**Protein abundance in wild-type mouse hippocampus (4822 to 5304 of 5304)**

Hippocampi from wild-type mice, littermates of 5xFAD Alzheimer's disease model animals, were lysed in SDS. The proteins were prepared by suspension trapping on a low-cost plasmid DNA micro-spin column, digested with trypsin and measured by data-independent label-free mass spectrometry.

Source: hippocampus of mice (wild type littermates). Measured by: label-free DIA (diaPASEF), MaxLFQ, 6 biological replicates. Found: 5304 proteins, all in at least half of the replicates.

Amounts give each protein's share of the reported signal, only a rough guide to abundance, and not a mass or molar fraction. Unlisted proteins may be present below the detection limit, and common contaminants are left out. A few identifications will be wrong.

Wdr17 [E9Q271]: 8.1 ppm; Adi1 [Q99JT9]: 8.1 ppm; Map4k5 [Q8BPM2]: 8.1 ppm; Ddr1 [Q03146]: 8.1 ppm; Ajap1 [A2ALI5]: 8.1 ppm; Ferry3 [Q91YN0]: 8.1 ppm; Prcp [Q7TMR0]: 8.1 ppm; Calcrl [Q9R1W5]: 8.1 ppm; Stard5 [Q9EPQ7]: 8.1 ppm; Srgap1 [Q91Z69]: 8.1 ppm; Cdh6 [P97326]: 8 ppm; Mrpl30 [Q9D7N6]: 8 ppm; Stat1 [P42225]: 8 ppm; Mtif3 [Q9CZD5]: 8 ppm; Fars2 [Q99M01]: 8 ppm; Abcc4 [E9Q236]: 8 ppm; Gpam [Q61586]: 8 ppm.
Lsm2 [O35900]: 8 ppm; Ndufaf6 [A2AIL4]: 8 ppm; Cmtr1 [Q9DBC3]: 7.9 ppm; Wnk3 [Q80XP9]: 7.9 ppm; Nipa1 [Q8BHK1]: 7.9 ppm; Rmdn2 [Q8BSE0]: 7.9 ppm; Wdr59 [Q8C0M0]: 7.9 ppm; Gpc6 [Q9R087]: 7.9 ppm; Gpat4 [Q8K2C8]: 7.9 ppm; Rnf31 [Q924T7]: 7.9 ppm; Arih2 [Q9Z1K6]: 7.9 ppm; Trip12 [G5E870]: 7.9 ppm; Sptlc1 [O35704]: 7.9 ppm; Htr1a [Q64264]: 7.8 ppm; Frmpd4 [A2AFR3]: 7.8 ppm; Slc26a6 [Q8CIW6]: 7.8 ppm; Scpep1 [Q920A5]: 7.8 ppm.
Fam168a [Q8BGZ2]: 7.8 ppm; Ubr3 [Q5U430]: 7.8 ppm; Nek9 [Q8K1R7]: 7.8 ppm; Dvl1 [P51141]: 7.8 ppm; Sf3b1 [Q99NB9]: 7.8 ppm; Podxl2 [Q8CAE9]: 7.7 ppm; Elapor2 [Q3UZV7]: 7.7 ppm; Prrc2b [Q7TPM1]: 7.7 ppm; TCAIM [Q66JZ4]: 7.7 ppm; Cnot10 [Q8BH15]: 7.7 ppm; Erich5 [Q8K0S2]: 7.7 ppm; Rab28 [Q99KL7]: 7.7 ppm; Klhdc9 [Q3USL1]: 7.7 ppm; Degs1 [O09005]: 7.6 ppm; Wdr24 [Q8CFJ9]: 7.6 ppm; Cp [Q61147]: 7.6 ppm; Tlcd4 [Q8CGF5]: 7.6 ppm.
Eftud2 [O08810]: 7.6 ppm; Plxna3 [P70208]: 7.6 ppm; Mettl9 [Q9EPL4]: 7.6 ppm; Hnrnpf [Q9Z2X1]: 7.6 ppm; Sppl2b [Q3TD49]: 7.6 ppm; Tmeff2 [Q9QYM9]: 7.6 ppm; Ankrd17 [Q99NH0]: 7.6 ppm; Rock1 [P70335]: 7.5 ppm; Rufy1 [Q8BIJ7]: 7.5 ppm; Tnrc6b [Q8BKI2]: 7.5 ppm; Snw1 [Q9CSN1]: 7.5 ppm; Pex16 [Q91XC9]: 7.5 ppm; Gpr26 [Q8BZA7]: 7.5 ppm; Mapkapk5 [O54992]: 7.5 ppm; Ptprm [P28828]: 7.4 ppm; Hemk2 [Q6SKR2]: 7.4 ppm; Man1a2 [P39098]: 7.4 ppm.
Amdhd2 [Q8JZV7]: 7.4 ppm; Tmsb15b1 [A2AF33]: 7.4 ppm; Tmem120a [Q8C1E7]: 7.4 ppm; Spry4 [Q9WTP2]: 7.3 ppm; Psmg1 [Q9JK23]: 7.3 ppm; Ntpcr [Q9CQA9]: 7.3 ppm; Adam15 [O88839]: 7.3 ppm; Gusb [P12265]: 7.3 ppm; Aldh1l2 [Q8K009]: 7.3 ppm; Atg13 [Q91YI1]: 7.3 ppm; Fhip1b [Q3U2I3]: 7.3 ppm; Sgsm2 [Q80U12]: 7.3 ppm; Tmem115 [Q9WUH1]: 7.2 ppm; Mrpl51 [Q9CPY1]: 7.2 ppm; Hmgb2 [P30681]: 7.1 ppm; Fndc3a [Q8BX90]: 7.1 ppm; Borcs6 [Q9D6W8]: 7.1 ppm.
Fam110b [Q8C739]: 7.1 ppm; Ppm1g [Q61074]: 7.1 ppm; Lhpp [Q9D7I5]: 7.1 ppm; Tbc1d8b [A3KGB4]: 7.1 ppm; Eif4e2 [Q8BMB3]: 7.1 ppm; Tmcc3 [Q8R310]: 7.1 ppm; Klhdc7a [A2APT9]: 7.1 ppm; Ptpn4 [Q9WU22]: 7.1 ppm; Hbs1l [Q69ZS7]: 7.1 ppm; Sh3bp4 [Q921I6]: 7 ppm; Mcfd2 [Q8K5B2]: 7 ppm; Rab13 [Q9DD03]: 7 ppm; Ugt1a6 [Q64435]: 7 ppm; Acbd3 [Q8BMP6]: 7 ppm; P4ha1 [Q60715]: 7 ppm; B3galt6 [Q91Z92]: 7 ppm; Znf598 [Q80YR4]: 7 ppm.
Clec16a [Q80U30]: 7 ppm; Atp11a [P98197]: 7 ppm; Xpo5 [Q924C1]: 7 ppm; Akt2 [Q60823]: 7 ppm; Slc13a3 [Q91Y63]: 7 ppm; Sat2 [Q6P8J2]: 7 ppm; Rps6kb1 [Q8BSK8]: 7 ppm; Fam120b [Q6RI63]: 6.9 ppm; Samhd1 [Q60710]: 6.9 ppm; Psd2 [Q6P1I6]: 6.9 ppm; Sil1 [Q9EPK6]: 6.9 ppm; Zbtb18 [Q9WUK6]: 6.9 ppm; Hgsnat [Q3UDW8]: 6.8 ppm; Kif16b [B1AVY7]: 6.8 ppm; Mettl13 [Q91YR5]: 6.8 ppm; Wwp2 [Q9DBH0]: 6.8 ppm; Agtpbp1 [Q641K1]: 6.8 ppm.
Galm [Q8K157]: 6.8 ppm; Cc2d1b [Q8BRN9]: 6.8 ppm; Larp4 [Q8BWW4]: 6.8 ppm; Zdhhc3 [Q8R173]: 6.8 ppm; Rabepk [Q8VCH5]: 6.8 ppm; Prkci [Q62074]: 6.8 ppm; Tnk2 [O54967]: 6.7 ppm; Slc39a11 [Q8BWY7]: 6.7 ppm; Gbf1 [Q6DFZ1]: 6.7 ppm; Ugdh [O70475]: 6.7 ppm; Fer [P70451]: 6.7 ppm; Ubr1 [O70481]: 6.7 ppm; Irs2 [P81122]: 6.7 ppm; Ngfr [Q9Z0W1]: 6.7 ppm; Eif2b2 [Q99LD9]: 6.7 ppm; Mospd2 [Q9CWP6]: 6.7 ppm; Smpdl3a [P70158]: 6.7 ppm.
Magt1 [Q9CQY5]: 6.7 ppm; Gstt3 [Q99L20]: 6.7 ppm; Uqcc5 [Q8C1Q6]: 6.6 ppm; Tulp3 [O88413]: 6.6 ppm; Sfxn4 [Q925N1]: 6.6 ppm; Pelo [Q80X73]: 6.6 ppm; Fbxo7 [Q3U7U3]: 6.6 ppm; Wwc1 [Q5SXA9]: 6.6 ppm; Cdc23 [Q8BGZ4]: 6.6 ppm; Dcn [P28654]: 6.6 ppm; Lrrn2 [Q6PHP6]: 6.6 ppm; Dock2 [Q8C3J5]: 6.6 ppm; Snx25 [Q3ZT31]: 6.6 ppm; Myl6b [Q8CI43]: 6.5 ppm; B9d2 [Q3UK10]: 6.5 ppm; Lyst [P97412]: 6.5 ppm; AW551984 [Q8BGF0]: 6.5 ppm.
Ube4b [Q9ES00]: 6.5 ppm; Crb2 [Q80YA8]: 6.5 ppm; Rictor [Q6QI06]: 6.5 ppm; Ptpn3 [A2ALK8]: 6.5 ppm; Csf1r [P09581]: 6.5 ppm; Kbtbd3 [Q8BHI4]: 6.5 ppm; Sbf2 [E9PXF8]: 6.4 ppm; Gjc2 [Q8BQU6]: 6.4 ppm; Pde9a [O70628]: 6.4 ppm; Ttc3 [O88196]: 6.4 ppm; Mrtfa [Q8K4J6]: 6.4 ppm; Tpmt [O55060]: 6.4 ppm; Ube2b [P63147]: 6.4 ppm; Nsun2 [Q1HFZ0]: 6.4 ppm; Ica1l [Q3TY65]: 6.4 ppm; Dynll1 [P63168]: 6.4 ppm; Kxd1 [Q80XH1]: 6.4 ppm.
Herc2 [Q4U2R1]: 6.4 ppm; Ttc5 [Q99LG4]: 6.3 ppm; Luc7l2 [Q7TNC4]: 6.3 ppm; Cnot11 [Q9CWN7]: 6.3 ppm; Cntn6 [Q9JMB8]: 6.3 ppm; Plekha2 [Q9ERS5]: 6.3 ppm; Faim [Q9WUD8]: 6.3 ppm; Smarcc2 [Q6PDG5]: 6.3 ppm; Cybc1 [Q3TYS2]: 6.3 ppm; Ptpn6 [P29351]: 6.3 ppm; Zc3hav1 [Q3UPF5]: 6.2 ppm; Scd4 [Q6T707]: 6.2 ppm; Lpp [Q8BFW7]: 6.2 ppm; Snrnp200 [Q6P4T2]: 6.2 ppm; Trpv4 [Q9EPK8]: 6.2 ppm; Stx3 [Q64704]: 6.2 ppm; Ergic2 [Q9CR89]: 6.2 ppm.
Sf3a3 [Q9D554]: 6.1 ppm; Spag1 [Q80ZX8]: 6.1 ppm; Sorbs3 [Q9R1Z8]: 6.1 ppm; Aup1 [P70295]: 6.1 ppm; Klhl26 [Q8BGY4]: 6.1 ppm; Bin2 [D3Z6Q9]: 6.1 ppm; Dlg5 [E9Q9R9]: 6.1 ppm; Slc6a15 [Q8BG16]: 6.1 ppm; Pltp [P55065]: 6.1 ppm; Pqbp1 [Q91VJ5]: 6.1 ppm; Creg1 [O88668]: 6.1 ppm; Dok6 [Q2MHE5]: 6.1 ppm; Fgd4 [Q91ZT5]: 6.1 ppm; Slc35e1 [Q8CD26]: 6.1 ppm; Gid4 [Q9CPY6]: 6 ppm; Itpr2 [Q9Z329]: 6 ppm; Apc2 [Q9Z1K7]: 6 ppm.
Manba [Q8K2I4]: 5.9 ppm; Manea [Q6NXH2]: 5.9 ppm; Atrnl1 [Q6A051]: 5.9 ppm; Sidt2 [Q8CIF6]: 5.9 ppm; Ckm [P07310]: 5.9 ppm; Ksr2 [Q3UVC0]: 5.9 ppm; Ctbs [Q8R242]: 5.9 ppm; Gtpbp3 [Q923K4]: 5.9 ppm; Dut [Q9CQ43]: 5.8 ppm; Uqcc4 [Q6RUT7]: 5.8 ppm; Nup205 [A0A0J9YUD5]: 5.8 ppm; Mon1b [Q8BMQ8]: 5.8 ppm; Notch2 [O35516]: 5.8 ppm; Tp53bp2 [Q8CG79]: 5.8 ppm; Sec16a [E9QAT4]: 5.8 ppm; Sf3b6 [P59708]: 5.8 ppm; Lipt1 [Q8VCM4]: 5.8 ppm.
Ankrd13a [Q80UP5]: 5.7 ppm; Map3k12 [Q60700]: 5.7 ppm; Nhsl1 [Q8CAF4]: 5.7 ppm; Snx19 [Q6P4T1]: 5.7 ppm; Tacc2 [Q9JJG0]: 5.7 ppm; Ipo11 [Q8K2V6]: 5.7 ppm; Trim25 [Q61510]: 5.7 ppm; Megf10 [Q6DIB5]: 5.7 ppm; Tmtc3 [Q8BRH0]: 5.7 ppm; Sephs2 [P97364]: 5.6 ppm; Nup155 [Q99P88]: 5.6 ppm; Rnf181 [Q9CY62]: 5.6 ppm; Pja1 [O55176]: 5.6 ppm; Afap1 [Q80YS6]: 5.6 ppm; Sec14l1 [A8Y5H7]: 5.5 ppm; Cyb5d2 [Q5SSH8]: 5.5 ppm; Tcaf1 [Q8BNE1]: 5.5 ppm.
Serpina3n [Q91WP6]: 5.5 ppm; H1f10 [Q80ZM5]: 5.5 ppm; Zranb2 [Q9R020]: 5.5 ppm; Vtn [P29788]: 5.5 ppm; Galt [Q03249]: 5.5 ppm; Alg11 [Q3TZM9]: 5.4 ppm; Ube2f [Q9CY34]: 5.4 ppm; Unk [Q8BL48]: 5.4 ppm; Cdk5r2 [O35926]: 5.4 ppm; Pik3cb [Q8BTI9]: 5.4 ppm; Slc33a1 [Q99J27]: 5.4 ppm; Pald1 [P70261]: 5.4 ppm; Dbh [Q64237]: 5.4 ppm; Hspb1 [P14602]: 5.4 ppm; Nup214 [Q80U93]: 5.4 ppm; Fam8a1 [Q3URQ4]: 5.4 ppm; Lamb1 [P02469]: 5.3 ppm.
Carmil3 [Q3UFQ8]: 5.3 ppm; Gprasp2 [Q8BUY8]: 5.3 ppm; Dnajc8 [Q6NZB0]: 5.3 ppm; Dvl3 [Q61062]: 5.3 ppm; Penk [P22005]: 5.3 ppm; Fig4 [Q91WF7]: 5.3 ppm; Pcdhga6 [Q91XY2]: 5.3 ppm; Slc2a6 [Q3UDF0]: 5.3 ppm; Rdh5 [O55240]: 5.3 ppm; Eef1akmt2 [Q9D853]: 5.2 ppm; Pcdhga9 [Q91XX9]: 5.2 ppm; Rapgef6 [Q5NCJ1]: 5.2 ppm; Tmem175 [Q9CXY1]: 5.2 ppm; Tbl1xr1 [Q8BHJ5]: 5.2 ppm; Scn4b [Q7M729]: 5.2 ppm; Armcx2 [Q6A058]: 5.2 ppm; Dus3l [Q91XI1]: 5.2 ppm.
Fam98c [E9PYD1]: 5.2 ppm; Arhgef28 [P97433]: 5.2 ppm; Fbxl15 [Q91W61]: 5.2 ppm; Pigg [D3Z3Y1]: 5.1 ppm; Chrm2 [Q9ERZ4]: 5.1 ppm; Commd6 [Q3V4B5]: 5.1 ppm; Arid1a [A2BH40]: 5.1 ppm; Mtm1 [Q9Z2C5]: 5.1 ppm; Antxr1 [Q9CZ52]: 5.1 ppm; Micu2 [Q8CD10]: 5.1 ppm; Dixdc1 [Q80Y83]: 5.1 ppm; Clmp [Q8R373]: 5.1 ppm; Sema6b [O54951]: 5.1 ppm; Selenos [Q9BCZ4]: 5 ppm; Grm8 [P47743]: 5 ppm; Mcoln1 [Q99J21]: 5 ppm; Dnajc9 [Q91WN1]: 5 ppm.
Dennd5b [A2RSQ0]: 5 ppm; Acin1 [Q9JIX8]: 5 ppm; Gpr89 [Q8BS95]: 5 ppm; Klc4 [Q9DBS5]: 4.9 ppm; Macroh2a2 [Q8CCK0]: 4.9 ppm; Polr2h [Q923G2]: 4.9 ppm; Rps6kc1 [Q8BLK9]: 4.9 ppm; Apip [Q9WVQ5]: 4.9 ppm; Fen1 [P39749]: 4.9 ppm; Slc35g2 [D3YVE8]: 4.9 ppm; Ctnna3 [Q65CL1]: 4.9 ppm; Rps6ka3 [P18654]: 4.9 ppm; Cdc5l [Q6A068]: 4.9 ppm; Map3k7 [Q62073]: 4.9 ppm; Spred3 [Q6P6N5]: 4.8 ppm; Lrch1 [P62046]: 4.8 ppm; Tspan14 [Q8QZY6]: 4.8 ppm.
Pak4 [Q8BTW9]: 4.8 ppm; Ark2n [Q8BH50]: 4.8 ppm; Slc5a6 [Q5U4D8]: 4.8 ppm; Poldip3 [Q8BG81]: 4.8 ppm; Dcx [O88809]: 4.8 ppm; Mest [Q07646]: 4.7 ppm; Gdpd2 [Q9ESM6]: 4.7 ppm; Zwint [Q9CQU5]: 4.7 ppm; Dpep1 [P31428]: 4.7 ppm; Rbmxl1 [Q91VM5]: 4.7 ppm; Ephb6 [O08644]: 4.7 ppm; Gls2 [Q571F8]: 4.7 ppm; Elp5 [Q99L85]: 4.6 ppm; Sf3a1 [Q8K4Z5]: 4.6 ppm; Usp30 [Q3UN04]: 4.6 ppm; Mroh1 [E0CZ22]: 4.6 ppm; Sra1 [Q80VJ2]: 4.6 ppm.
Inpp5b [Q8K337]: 4.6 ppm; Sh3rf1 [Q69ZI1]: 4.6 ppm; Cblb [Q3TTA7]: 4.6 ppm; Qsox2 [Q3TMX7]: 4.6 ppm; Tgm2 [P21981]: 4.6 ppm; As3mt [Q91WU5]: 4.6 ppm; Tpst1 [O70281]: 4.6 ppm; Dennd4a [E9Q8V6]: 4.5 ppm; Arhgef1 [Q61210]: 4.5 ppm; Rpusd3 [Q14AI6]: 4.5 ppm; Nup62 [Q63850]: 4.5 ppm; Arhgef10 [Q8C033]: 4.5 ppm; Bicd1 [Q8BR07]: 4.5 ppm; Nme7 [Q9QXL8]: 4.5 ppm; Map3k13 [Q1HKZ5]: 4.5 ppm; Zpr1 [Q62384]: 4.5 ppm; Nop56 [Q9D6Z1]: 4.4 ppm.
Enpp1 [P06802]: 4.4 ppm; Abl1 [P00520]: 4.4 ppm; Dzip3 [Q7TPV2]: 4.4 ppm; Abca9 [Q8K449]: 4.4 ppm; Golt1b [Q9CR60]: 4.3 ppm; Slc39a4 [Q78IQ7]: 4.3 ppm; Chtop [Q9CY57]: 4.3 ppm; Anxa1 [P10107]: 4.3 ppm; Mid1ip1 [Q9CQ20]: 4.3 ppm; Plxdc1 [Q91ZV7]: 4.3 ppm; Slc35f3 [Q1LZI2]: 4.3 ppm; Anapc7 [Q9WVM3]: 4.3 ppm; Kndc1 [Q0KK55]: 4.3 ppm; Smg9 [Q9DB90]: 4.3 ppm; Pxk [Q8BX57]: 4.2 ppm; Pde8a [O88502]: 4.2 ppm; Naglu [O88325]: 4.2 ppm.
Plekho2 [Q8K124]: 4.2 ppm; Rnf13 [O54965]: 4.2 ppm; Pdgfrb [P05622]: 4.2 ppm; Txlna [Q6PAM1]: 4.2 ppm; Usp33 [Q8R5K2]: 4.1 ppm; Mtr [A6H5Y3]: 4.1 ppm; Ccpg1 [Q640L3]: 4.1 ppm; Fam219a [Q9D772]: 4.1 ppm; Itih5 [Q8BJD1]: 4 ppm; Sowahc [Q8C0J6]: 4 ppm; Gas2l1 [Q8JZP9]: 4 ppm; Lmf2 [Q8C3X8]: 4 ppm; Sf3a2 [Q62203]: 4 ppm; Stx2 [Q00262]: 4 ppm; Dhx57 [Q6P5D3]: 4 ppm; Pip5k1b [P70181]: 4 ppm; Hhatl [Q9D1G3]: 4 ppm.
Trpc6 [Q61143]: 3.9 ppm; Actl6a [Q9Z2N8]: 3.9 ppm; Lrba [Q9ESE1]: 3.9 ppm; Otulin [Q3UCV8]: 3.9 ppm; Bola3 [Q8CEI1]: 3.9 ppm; Ddx42 [Q810A7]: 3.9 ppm; Entpd5 [Q9WUZ9]: 3.9 ppm; Kcnn3 [P58391]: 3.9 ppm; Usp54 [Q8BL06]: 3.9 ppm; Fam217b [A2AJW5]: 3.9 ppm; Ube2j2 [Q6P073]: 3.8 ppm; Ranbp2 [Q9ERU9]: 3.8 ppm; Ptcd1 [Q8C2E4]: 3.8 ppm; Dhrs13 [Q5SS80]: 3.8 ppm; Kctd21 [Q3URF8]: 3.8 ppm; Epg5 [Q80TA9]: 3.7 ppm; Stard3 [Q61542]: 3.7 ppm.
Numa1 [E9Q7G0]: 3.7 ppm; Cobll1 [Q3UMF0]: 3.7 ppm; Kcnab3 [P97382]: 3.7 ppm; Pcdh20 [Q8BIZ0]: 3.7 ppm; Pvr [Q8K094]: 3.7 ppm; Arel1 [Q8CHG5]: 3.6 ppm; COA4 [Q8BT51]: 3.6 ppm; Epb41l5 [Q8BGS1]: 3.6 ppm; Creb1 [Q01147]: 3.6 ppm; Tmem168 [Q91VX9]: 3.6 ppm; Trak1 [Q6PD31]: 3.6 ppm; Slc45a1 [Q8BIV7]: 3.6 ppm; Adra2a [Q01338]: 3.6 ppm; Lrch2 [Q3UMG5]: 3.5 ppm; Depdc5 [P61460]: 3.5 ppm; Vstm2a [Q8R0A6]: 3.5 ppm; Ssbp2 [Q9CYZ8]: 3.5 ppm.
Pcdhga12 [Q91XY7]: 3.4 ppm; Smap [Q9R0P4]: 3.4 ppm; Slc10a4 [Q3UEZ8]: 3.4 ppm; H2-K1 [P01901]: 3.4 ppm; Aagab [Q8R2R3]: 3.4 ppm; Pcbp4 [P57724]: 3.4 ppm; Nub1 [P54729]: 3.4 ppm; Ddx28 [Q9CWT6]: 3.3 ppm; Myof [Q69ZN7]: 3.2 ppm; Maneal [Q6P1J0]: 3.2 ppm; Dnajc28 [Q8VCE1]: 3.2 ppm; Tab3 [Q571K4]: 3.2 ppm; Fgd1 [P52734]: 3.2 ppm; Hspa14 [Q99M31]: 3.1 ppm; Cavin1 [O54724]: 3.1 ppm; Ssh2 [Q5SW75]: 3.1 ppm; Akap9 [Q70FJ1]: 3.1 ppm.
Shd [O88834]: 3.1 ppm; Eral1 [Q9CZU4]: 3.1 ppm; Fut9 [O88819]: 3 ppm; Slain2 [Q8CI08]: 3 ppm; Ccdc91 [Q9D8L5]: 3 ppm; Ankrd49 [Q8VE42]: 3 ppm; Abhd5 [Q9DBL9]: 3 ppm; Timp2 [P25785]: 2.9 ppm; Csdc2 [Q91YQ3]: 2.9 ppm; Keap1 [Q9Z2X8]: 2.8 ppm; Golph3l [Q8R088]: 2.8 ppm; Rnf34 [Q99KR6]: 2.8 ppm; Ctu2 [Q3U308]: 2.8 ppm; Mtfmt [Q9D799]: 2.8 ppm; Hnrnpul1 [Q8VDM6]: 2.8 ppm; Ccdc85c [E9Q6B2]: 2.8 ppm; Kctd17 [E0CYQ0]: 2.7 ppm.
Armcx4 [E9PWM3]: 2.7 ppm; Aaas [P58742]: 2.7 ppm; Supt5h [O55201]: 2.7 ppm; Rtkn [Q8C6B2]: 2.6 ppm; Rasa2 [P58069]: 2.6 ppm; Sike1 [Q9CPR7]: 2.6 ppm; Pex10 [B1AUE5]: 2.5 ppm; Inpp4b [Q6P1Y8]: 2.5 ppm; Adam9 [Q61072]: 2.5 ppm; Nhsl3 [A2A7S8]: 2.4 ppm; Srpk1 [O70551]: 2.4 ppm; Lztr1 [Q9CQ33]: 2.4 ppm; Ascc3 [E9PZJ8]: 2.4 ppm; Nectin2 [P32507]: 2.3 ppm; Rwdd2a [Q9D9S3]: 2.3 ppm; Psmd10 [Q9Z2X2]: 2.3 ppm; Myl9 [Q9CQ19]: 2.2 ppm.
Micall1 [Q8BGT6]: 2.2 ppm; Swap70 [Q6A028]: 2.1 ppm; Cgref1 [Q8R1U2]: 2.1 ppm; Elac2 [Q80Y81]: 2.1 ppm; Man1a1 [P45700]: 2 ppm; Chrm4 [P32211]: 2 ppm; Cd180 [Q62192]: 2 ppm; Slc38a9 [Q8BGD6]: 1.9 ppm; Atp11b [Q6DFW5]: 1.9 ppm; Nde1 [Q9CZA6]: 1.9 ppm; Fbxo10 [Q7TQF2]: 1.8 ppm; Gatad2b [Q8VHR5]: 1.7 ppm; Nr3c1 [P06537]: 1.6 ppm; Plpp1 [Q61469]: 1.6 ppm; Col1a1 [P11087]: 1.6 ppm; Kcnd1 [Q03719]: 1.4 ppm; Poglut3 [G5E897]: 1.4 ppm.
Rell1 [Q8K2J7]: 1.4 ppm; Kifc2 [O08672]: 1.3 ppm; Siae [P70665]: 1.3 ppm; Ubac1 [Q8VDI7]: 1.2 ppm; Dnph1 [Q80VJ3]: 1.1 ppm; Mrc1 [Q61830]: 0.95 ppm; Tinagl1 [Q99JR5]: 0.7 ppm.